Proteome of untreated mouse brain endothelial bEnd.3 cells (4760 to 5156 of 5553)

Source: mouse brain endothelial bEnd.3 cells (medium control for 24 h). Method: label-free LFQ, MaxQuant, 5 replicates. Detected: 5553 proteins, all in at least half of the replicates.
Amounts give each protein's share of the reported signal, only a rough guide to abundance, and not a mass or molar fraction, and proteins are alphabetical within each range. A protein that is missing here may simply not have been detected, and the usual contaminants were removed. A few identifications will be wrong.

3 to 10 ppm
2310022A10Rik; Aars2; Aasdhppt; Abca3; Acacb; Adck5; Adgrv1; Afg3l1; Ago1/Ago4; Ahr; Aifm2; Ak5; Ak6; Akr1c13; Aldh3b1/Aldh3b3/Aldh3b2; Aldh5a1; Alkbh3; Ankrd49; Ap3b2; Ap4b1.
Appl2; Arf2; Arhgef18; Arhgef28; Arhgef6; Arid2; Arl6ip4; Arln; As3mt; Atg4a; Atxn3; Atxn7l3b; Auh; B4galt7; Bltp3a; Borcs6; Btbd1; Btd; Ca13; Cab39l.
Camk4; Camlg; Cars2; Casc3; Cask; Cbr4; Ccdc134; Ccm2; Cdc42ep2; Cdk13; Cdkn2aipnl; Cdkn2b; Cebpzos; Cers4; Chchd4; Chn2; Chpf2; Cibar1; Cic; Clec14a.
Cnot4; Cnot8; Cpeb4; Cracr2b; Cradd; Crbn; Ctbs; Ctdspl2; Ctu2; Cul7; Cwc25; Cyhr1; Dck; Dctpp1; Ddhd2; Dgat1; Dhrs13; Dhx58; Dmwd; Dnmbp.
Dnttip1; Dph7; Dpp9; Dtnbp1; Dusp12; Dync2h1; Dyrk1a; E2f4; Eapp; Ears2; Ecm1; Ednrb; Egln1; Enpp5; Ep400; Erc2; Ercc1; Eri1; Eri3; Evi5.
Fads3; Fam107b; Fam117b; Fam219a; Fam32a; Fbxo21; Fbxw8; Fer; Fkbp14; Fkbpl; Flad1; Flt4; Fnbp1l; Ftsj1; G6pc3; Gbp1; Gbp2; Gbp6; Gcfc2; Gch1.
Gda; Gdap2; Gga3; Ggct; Gins2; Gins4; Gngt2; Golga1; Golph3l; Gpalpp1; Gpcpd1; Gprc5b; Gramd1a; Grk5; Gulp1; Haus5; Haus6; Haus7; Hdac3; Hdac8.
Heg1; Herc1; Herpud2; Hira; Hltf; Hps5; Hsd17b7; Id1; Ifi203; Ifi204; Ifngr1; Ift25; Ift27; Igfbp4; Igfbp7; Ing1; Inpp5f; Iqcb1; Isg20l2; Jtb.
Kank1; Kctd10; Kdm2a; Khnyn; Kif2c; Kifap3; Klhl5; Krit1; Ksr1; L2hgdh; Lamb1; Leng8; Lgalsl; Lix1l; Lrch4; Lrrc14; Lrrc25; Lrrc41; Lrsam1; LRWD1.
Lsg1; Magi1; Map3k4; Mapre2; Mau2; Mblac1; Mcm3ap; Meak7; Med11; Med15; Med16; Med30; Med4; Mertk; Mex3d/Mex3b/Mex3c; Mgat4b; Mideas; Mkln1; Mmgt1; Morc2a.
Mphosph8; Mrfap1; Mrgbp; Mrpl30; Mrpl35; Msrb2; Mtf2; Mtres1; Naa16; Naa38; Ncbp2; Ncoa3; Nedd1; Nf1; Nmd3; Nom1; Npcd; Nt5dc1; Ntan1; Ntmt1.
Nudt8; Numbl; Olfm2; Orc3; Ormdl3; P2rx7; Pafah2; Pcf11; Pdlim2; Pdpr; Pex1; Pex16; Pex3; Pex6; Phf14; Phf2; Phip; Phykpl; Pik3ca; Pik3cb.
Pip4k2a; Plch1; Plekha3; Pnpla2; Polr1b; Polr1f; Polr1g; Ppcdc; Prag1; Prnp; Prpf18; Psmg3; Pten; Ptgr1; Ptgs2; Ptpn2; Ptprk; Pts; Q8C3W1 (Uncharacterized protein C1orf198 homolog); Q91WE4 (UPF0729 protein C18orf32 homolog).
Qpctl; Qtrt2; R3hcc1l; Rab13; Raet1c; Ramp2; Rbck1; Rbm15b; Rbmx2; Rbpj; Rdh12; Rdh14; Rell1; Rhbdd1; Rhbdf1; Ric1; Rimoc1; Rint1; Rnaseh2a; Rnf135.
Rnf14; Rps6ka5; Rsrc1; Rsrc2; Rusf1; Rxra/Rxrb/Rxrg; Rybp; Septin6; Setd2; Sfswap; Sgf29; Sharpin; Shmt1; Sil1; Sin3b; Sipa1l1; Sipa1l3; Skt; Slc16a3; Slc1a5.
Slc25a32; Slc30a5; Slc30a7; Slc35a2; Slc39a10; Slc4a7; Slc7a6os; Slc7a7; Slx9; Smap1; Smg7; Smyd2; Snx15; Snx7; Spast; Spns1; Spout1; Src; Ss18; Stk39.
Sumf1; Taf5; Tasor; Tatdn3; Tbc1d2b; Telo2; Tfb1m; Tgfb1; Tgs1; Thg1l; Thtpa; Tia1; Timm10b; Tmcc1; Tmem259; Tmem9b; Tmt1a; Tnrc6b; Tpk1; Tprg1l.
Tpx2; Trabd; Traf7; Trappc2l; Trim26; Trim65; Trmt11; Tspan6; Tsr2; Tstd3; Ttc3; Ttc33; Ttc4; Ttl; Ttn; Tubgcp4; Tut1; Tyw1; Ubap1; Ube3b.
Ubxn2a; Ulk2; Unc5b; Usp12; Usp6nl; Utp25; Vamp4; Vhl; Wrap53; Wrnip1; Xpo6; Xrcc4; Yipf6; Ythdc2; Zdhhc20; Zfand1; Zfp36l1; Zhx1; Zmym2; Zmym3.
Zmym4; Znf706; Znf830.

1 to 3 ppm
Cmc2; Dnmt3a; Dop1a; Galns; Haus3; Il6st; Mettl2; P2rx4; Polr3d; Prex1; Prmt7; Senp6; Sh3bp4; Trappc6a.